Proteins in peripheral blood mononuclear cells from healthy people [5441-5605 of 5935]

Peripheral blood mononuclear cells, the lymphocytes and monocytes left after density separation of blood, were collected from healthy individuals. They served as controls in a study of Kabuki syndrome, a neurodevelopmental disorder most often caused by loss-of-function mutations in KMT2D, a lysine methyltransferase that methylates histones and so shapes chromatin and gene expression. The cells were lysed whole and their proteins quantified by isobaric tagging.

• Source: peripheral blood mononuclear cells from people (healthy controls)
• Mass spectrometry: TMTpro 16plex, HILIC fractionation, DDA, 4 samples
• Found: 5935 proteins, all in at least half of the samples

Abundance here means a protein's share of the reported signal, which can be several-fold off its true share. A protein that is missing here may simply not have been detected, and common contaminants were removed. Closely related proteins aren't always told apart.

RBM19 [Q9Y4C8]: 7.5 ppm; PDCL [Q13371]: 7.5 ppm; ZBTB7B [O15156]: 7.5 ppm; VAMP5 [O95183]: 7.5 ppm; LIN54 [Q6MZP7]: 7.5 ppm; SELENOO [Q9BVL4]: 7.5 ppm; NUDT18 [Q6ZVK8]: 7.5 ppm; DNAJC16 [Q9Y2G8]: 7.5 ppm; SQSTM1 [Q13501]: 7.5 ppm; FBXW11/BTRC [Q9UKB1]: 7.5 ppm; FSTL1 [Q12841]: 7.5 ppm; CCDC69 [A6NI79]: 7.5 ppm; SLBP [Q14493]: 7.5 ppm; AP4M1 [O00189]: 7.4 ppm; TMC6 [Q7Z403]: 7.4 ppm; TRAPPC14 [Q8WVR3]: 7.4 ppm; NPL [Q9BXD5]: 7.4 ppm; JADE2 [Q9NQC1]: 7.3 ppm; DDX59 [Q5T1V6]: 7.3 ppm; ZNF524 [Q96C55]: 7.3 ppm; GDPGP1 [Q6ZNW5]: 7.3 ppm; DCP1B [Q8IZD4]: 7.3 ppm; TRERF1 [Q96PN7]: 7.3 ppm.
RABIF [P47224]: 7.3 ppm; HPS5 [Q9UPZ3]: 7.3 ppm; PAPOLG [Q9BWT3]: 7.3 ppm; VMA22 [Q96NT0]: 7.3 ppm; ADGRE1 [Q14246]: 7.3 ppm; TAF10 [Q12962]: 7.3 ppm; MRPL18 [Q9H0U6]: 7.2 ppm; BTN3A2 [P78410]: 7.2 ppm; ADCY6 [O43306]: 7.2 ppm; RBM4B/RBM4 [Q9BQ04]: 7.2 ppm; ZNF48 [Q96MX3]: 7.2 ppm; TRUB1 [Q8WWH5]: 7.2 ppm; ACP5 [P13686]: 7.2 ppm; REEP4 [Q9H6H4]: 7.2 ppm; TAF8 [Q7Z7C8]: 7.2 ppm; TMUB2 [Q71RG4]: 7.2 ppm; MGAT2 [Q10469]: 7.1 ppm; CEACAM1 [P13688]: 7.1 ppm; MAP2K7 [O14733]: 7.1 ppm; ATG9A [Q7Z3C6]: 7.1 ppm; RNF170 [Q96K19]: 7.1 ppm; OCIAD2 [Q56VL3]: 7.1 ppm; GNA12 [Q03113]: 7.1 ppm.
CEP78 [Q5JTW2]: 7.1 ppm; MEF2C [Q06413]: 7.1 ppm; DNAH9 [Q9NYC9]: 7.1 ppm; BRAP [Q7Z569]: 7 ppm; ZNF121 [P58317]: 7 ppm; TAF3 [Q5VWG9]: 7 ppm; HAUS4 [Q9H6D7]: 7 ppm; AFG1L [Q8WV93]: 7 ppm; OXLD1 [Q5BKU9]: 7 ppm; TGS1 [Q96RS0]: 7 ppm; TUBGCP4 [Q9UGJ1]: 7 ppm; KBTBD4 [Q9NVX7]: 7 ppm; VPS13D [Q5THJ4]: 7 ppm; LRRC8A [Q8IWT6]: 7 ppm; POP4 [O95707]: 7 ppm; BLOC1S4 [Q9NUP1]: 7 ppm; ISG20L2 [Q9H9L3]: 7 ppm; MPC2 [O95563]: 7 ppm; CGAS [Q8N884]: 6.9 ppm; ZNF24 [P17028]: 6.9 ppm; TRAPPC2B/TRAPPC2 [P0DI82]: 6.9 ppm; SDF4 [Q9BRK5]: 6.9 ppm; MTMR10 [Q9NXD2]: 6.9 ppm.
MGA [Q8IWI9]: 6.9 ppm; RASSF3 [Q86WH2]: 6.9 ppm; FHIP1B [Q8N612]: 6.8 ppm; C4orf33 [Q8N1A6]: 6.8 ppm; MED17 [Q9NVC6]: 6.8 ppm; APLP2 [Q06481]: 6.8 ppm; KIFBP [Q96EK5]: 6.8 ppm; ZFP91 [Q96JP5]: 6.8 ppm; YJU2 [Q9BW85]: 6.8 ppm; SPRYD7 [Q5W111]: 6.8 ppm; SIRT3 [Q9NTG7]: 6.8 ppm; NOP16 [Q9Y3C1]: 6.8 ppm; ZRSR2/ZRSR2P1 [Q15696]: 6.8 ppm; TRIM13 [O60858]: 6.8 ppm; HPS1 [Q92902]: 6.7 ppm; ARHGAP12 [Q8IWW6]: 6.7 ppm; RNF149 [Q8NC42]: 6.7 ppm; SNX29P2 [Q8IUI4]: 6.7 ppm; SLC12A2 [P55011]: 6.7 ppm; ARRDC1 [Q8N5I2]: 6.7 ppm; MED29 [Q9NX70]: 6.7 ppm; DUSP11 [O75319]: 6.7 ppm; PHF21A [Q96BD5]: 6.6 ppm.
CAAP1 [Q9H8G2]: 6.6 ppm; NME6 [O75414]: 6.6 ppm; NFE2 [Q16621]: 6.6 ppm; ACTMAP [Q5BKX5]: 6.6 ppm; FPR2 [P25090]: 6.6 ppm; UNC93B1 [Q9H1C4]: 6.6 ppm; STAU2 [Q9NUL3]: 6.6 ppm; SLC12A7 [Q9Y666]: 6.6 ppm; CNTROB [Q8N137]: 6.6 ppm; ARHGAP35 [Q9NRY4]: 6.6 ppm; LHFPL2 [Q6ZUX7]: 6.5 ppm; UQCRHL/UQCRH [A0A096LP55]: 6.5 ppm; SNRPF [P62306]: 6.5 ppm; GET4 [Q7L5D6]: 6.5 ppm; SCRN3 [Q0VDG4]: 6.5 ppm; CTDNEP1 [O95476]: 6.4 ppm; ECHDC3 [Q96DC8]: 6.4 ppm; TIMM23 [O14925]: 6.4 ppm; AMZ2 [Q86W34]: 6.4 ppm; BUD23 [O43709]: 6.4 ppm; POFUT2 [Q9Y2G5]: 6.3 ppm; ASNS [P08243]: 6.3 ppm; AMDHD2 [Q9Y303]: 6.3 ppm.
UCKL1 [Q9NWZ5]: 6.3 ppm; CHMP5 [Q9NZZ3]: 6.3 ppm; MAD2L1BP [Q15013]: 6.3 ppm; SIDT2 [Q8NBJ9]: 6.2 ppm; EMC10 [Q5UCC4]: 6.2 ppm; FHIT [P49789]: 6.2 ppm; SCAI [Q8N9R8]: 6.2 ppm; DAPK3 [O43293]: 6.2 ppm; IL1RAP [Q9NPH3]: 6.1 ppm; AVL9 [Q8NBF6]: 6.1 ppm; MGAT5/CCDC126 [Q09328]: 6.1 ppm; IGFBP7 [Q16270]: 6.1 ppm; MRPS17 [Q9Y2R5]: 6.1 ppm; PRMT3 [O60678]: 6 ppm; PDE4DIP [Q5VU43]: 6 ppm; AKAP1 [Q92667]: 6 ppm; BMP2K [Q9NSY1]: 6 ppm; TELO2 [Q9Y4R8]: 6 ppm; APOL1 [O14791]: 6 ppm; MBOAT1 [Q6ZNC8]: 6 ppm; PRKCI [P41743]: 6 ppm; TARBP1 [Q13395]: 6 ppm; ABL1/ABL2 [P00519]: 6 ppm.
CTU2 [Q2VPK5]: 6 ppm; TUBB6 [Q9BUF5]: 6 ppm; TXLNG [Q9NUQ3]: 5.9 ppm; TFB2M [Q9H5Q4]: 5.9 ppm; VRK2 [Q86Y07]: 5.9 ppm; ACP6 [Q9NPH0]: 5.9 ppm; SLC7A5 [Q01650]: 5.9 ppm; SEMA4B [Q9NPR2]: 5.9 ppm; EPM2AIP1 [Q7L775]: 5.9 ppm; TRBV19 [A0A075B6N1]: 5.9 ppm; PRKAG2 [Q9UGJ0]: 5.9 ppm; PAN2 [Q504Q3]: 5.9 ppm; MED22 [Q15528]: 5.9 ppm; CCDC186 [Q7Z3E2]: 5.8 ppm; MTHFD2 [P13995]: 5.8 ppm; RECQL5 [O94762]: 5.8 ppm; CKB [P12277]: 5.8 ppm; NAA35 [Q5VZE5]: 5.8 ppm; ENG [P17813]: 5.8 ppm; BAK1 [Q16611]: 5.8 ppm; ARHGEF40 [Q8TER5]: 5.8 ppm; GMPR [P36959]: 5.8 ppm; LTB4R [Q15722]: 5.8 ppm.
CETP [P11597]: 5.8 ppm; UAP1 [Q16222]: 5.8 ppm; MED31 [Q9Y3C7]: 5.7 ppm; SURF4 [O15260]: 5.7 ppm.